Homo sapiens Histone H2B type 1-L (H2BC13)

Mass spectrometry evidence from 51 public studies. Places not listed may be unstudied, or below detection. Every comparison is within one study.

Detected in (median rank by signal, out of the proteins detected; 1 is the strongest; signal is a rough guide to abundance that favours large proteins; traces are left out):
* MAST109 cells  rank 14 of 8700 (1 study)
* KCNR cells  rank 14 of 8700 (1 study)
* HGEK-16 gingival keratinocytes  rank 9 of 3100 (1 study)
* brain organoids (Homo sapiens with Oropouche virus)  rank 12 of 5200 (1 study)
* Mast97 cells  rank 16 of 8700 (1 study)
* SEM cells  rank 17 of 8100 (1 study)
* HGEK-16 gingival keratinocytes (Homo sapiens with Aggregatibacter aphrophilus)  rank 13 of 3300 (1 study)
* HGEK-16 gingival keratinocytes (Homo sapiens with Aggregatibacter aphrophilus with Aggregatibacter actinomycetemcomitans)  rank 20 of 3300 (1 study)
* HGEK-16 gingival keratinocytes (Homo sapiens with Aggregatibacter actinomycetemcomitans)  rank 20 of 3300 (1 study)
* BT-20 cells  rank 33 of 8100 (1 study)
* MCF7-TR cells  rank 14 of 1300 (1 study)
* mature monocyte-derived dendritic cells  rank 58 of 3800 (1 study)
* monocyte-derived mature dendritic cells  rank 59 of 3900 (1 study)
* mature monocyte-derived dendritic cells (Homo sapiens with human herpesvirus 2)  rank 66 of 3800 (1 study)
* mature monocyte-derived dendritic cells (Homo sapiens with human herpesvirus 1)  rank 67 of 3800 (1 study)
* gingiva  rank 42 of 1400 (1 study)
* monocyte-derived mature dendritic cells (Homo sapiens with Human alphaherpesvirus 1)  rank 70 of 3900 (1 study)
* monocyte-derived mature dendritic cells (Homo sapiens with Human alphaherpesvirus 2)  rank 70 of 3900 (1 study)
* C-33 A cells  rank 44 of 1400 (1 study)
* pancreatic islets  rank 110 of 4700 (1 study)
* SiHa cells  rank 84 of 1400 (1 study)
* proximal tubular epithelial cells  rank 200 of 6400 (1 study)
* uterine fluid  rank 160 of 2400 (1 study)
* IMR-90 cells  rank 310 of 8100 (1 study)
* OKF6/TERT1 cells  rank 360 of 4100 (1 study)
* testis  rank 690 of 5700 (1 study)
* HepaRG cells  rank 440 of 2200 (1 study)
* vertebral bone  rank 200 of 360 (1 study)
* naive pluripotent stem cells  rank 730 of 4300 (1 study)
* HT-29 cells  rank 890 of 5600 (2 studies, 1 to 1800)
* differentiated neural progenitor cells  rank 1100 of 5900 (1 study)
* A549 cells (Homo sapiens with Simian adenovirus Y25 with Severe acute respiratory syndrome coronavirus 2)  rank 1300 of 6400 (1 study)
* MRC-5 cells (Homo sapiens with Simian adenovirus Y25 with Severe acute respiratory syndrome coronavirus 2)  rank 1800 of 5900 (1 study)
* thymus  rank 1400 of 3100 (1 study)
* air-liquid interface bronchial epithelial cultures (Homo sapiens with Rhinovirus C)  rank 1100 of 1900 (1 study)
* MRC-5 cells  rank 2000 of 5900 (1 study)
* MD55A3 cells  rank 2300 of 7700 (1 study)
* SK-N-BE(2)-C cells  rank 2100 of 4700 (1 study)
* Caco-2 cells  rank 2200 of 3900 (2 studies, 160 to 4300)
* naive T cells  rank 3300 of 5400 (1 study)
* SK-N-BE(2) cells  rank 3600 of 5600 (1 study)
* SK-N-BE(2) cells (Homo sapiens with Human alphaherpesvirus 3)  rank 3800 of 5600 (1 study)
* embryoid bodies  rank 4500 of 7200 (1 study)
* GSC456 glioblastoma stem cells  rank 4400 of 7000 (1 study)
* induced pluripotent stem cells  rank 4500 of 7200 (1 study)

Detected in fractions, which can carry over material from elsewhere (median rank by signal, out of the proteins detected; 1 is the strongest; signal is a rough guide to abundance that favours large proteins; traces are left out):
* HEK293 cells, chromatin  rank 9 of 4500 (1 study)
* Jurkat cells, extracellular vesicles  rank 6 of 1600 (1 study)
* KU812 cells, RNA-binding proteome  rank 21 of 1400 (1 study)
* subventricular zone, extracellular matrix  rank 29 of 700 (1 study)
* neutrophils, cytosol  rank 44 of 1500 (1 study)
* frontal cortex, extracellular matrix  rank 57 of 900 (1 study)
* coronary artery endothelial cells, nucleus  rank 190 of 1200 (1 study)
* RPE-1 cells, cell-derived extracellular matrix  rank 290 of 1200 (1 study)

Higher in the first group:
* prototypic OROV BeAn infection vs mock, in brain organoids derived from human induced pluripotent stem cells: 1.8x (n=3)
* chronic heat stress 39 °C for 1 day vs 37 °C, wild type, in human HEK293T cells: 1.6x (n=3)
* 50 µM mitragynine (24 h) vs DMSO vehicle, in human HT-29 colorectal adenocarcinoma cells: 3.8x (n=5)
* wild-type COX4I1 cDNA vs empty vector, in mitochondria isolated from COX4I1-knockout human MOLM-13 leukemia cells: 1.8x (n=3)
* DNMT3L knockout vs wild type, in chromatin-enriched fraction of human H9 naive pluripotent stem cells: 8.2x (n=3)

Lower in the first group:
* nsp15 H235A EndoU mutant vs wild-type SARS-CoV-2 (72 h), in human stem cell-derived lung alveolar type II epithelial cells: 1.8x (n=3)
* nsp15 K290A EndoU mutant vs wild-type SARS-CoV-2 (72 h), in human stem cell-derived lung alveolar type II epithelial cells: 1.8x (n=3)
* STM METTL3 inhibitor vs DMSO, in cultured human cells: 1.4x (n=4)
* day 60 vs day 5 of maturation, cTnC D65A mutant, in human iPSC-derived cardiomyocytes: 6.7x (n=3)
* heat shock (0 h recovery) vs mock shock, in NP-40-soluble proteins of human K562 cells: 1.7x (n=3)
* imatinib-resistant ImR vs parental K562, both drug-free, in human K562 chronic myeloid leukemia cells and their imatinib-resistant derivative ImR: 2.8x (n=4)
* TGF-β1 (96 h) vs untreated, in culture medium of human kidney PDGFRβ+ mesenchymal cells: 1.9x (n=3)
* osteoblastic vs osteolytic prostate cancer bone metastasis, in decalcified lumbar vertebral cancellous bone from human cadavers: 1.6x (n=14)
* aging vs control, in human WI-38 fibroblast cells: 4.2x

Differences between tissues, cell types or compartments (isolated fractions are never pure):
* subacromial bursa vs supraspinatus tendon, in Homo sapiens: 1.9x higher (n=7)

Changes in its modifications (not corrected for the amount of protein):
* Y41 phosphotyrosine (Q99880): ETC-159 (56 h) vs vehicle, in orthotopic xenograft tumours of human HPAF-II pancreatic cancer cells in NSG mice: 1.6x lower (n=5)